RUBY – Aldehyde oxidase GLOX, Arabidopsis thaliana

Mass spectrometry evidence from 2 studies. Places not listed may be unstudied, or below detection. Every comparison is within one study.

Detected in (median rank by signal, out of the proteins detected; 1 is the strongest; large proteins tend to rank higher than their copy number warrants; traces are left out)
seed — no. 380 of 7800 (1 study)

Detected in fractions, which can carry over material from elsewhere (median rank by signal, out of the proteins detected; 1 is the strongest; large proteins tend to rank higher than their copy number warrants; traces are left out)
seed, monosomes — no. 610 of 6300 (1 study)
seed, polysomes — no. 670 of 5300 (1 study)

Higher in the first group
Cvi-0 vs Col-0, imbibed seeds, monosomal fraction, in seeds of Arabidopsis thaliana accession Cvi-0 vs seeds of Arabidopsis thaliana accession Col-0: 3.6× (n=3)
Cvi-0 vs Col-0, imbibed seeds, polysomal fraction, in seeds of Arabidopsis thaliana accession Cvi-0 vs seeds of Arabidopsis thaliana accession Col-0: 2.3× (n=3)

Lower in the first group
imbibed (48 h) vs after-ripened seeds, monosomal fraction, in seeds of Arabidopsis thaliana accession Col-0: 17× (n=3)
imbibed (48 h) vs freshly harvested seeds, polysomal fraction, in seeds of Arabidopsis thaliana accession Col-0: 3.2× (n=3)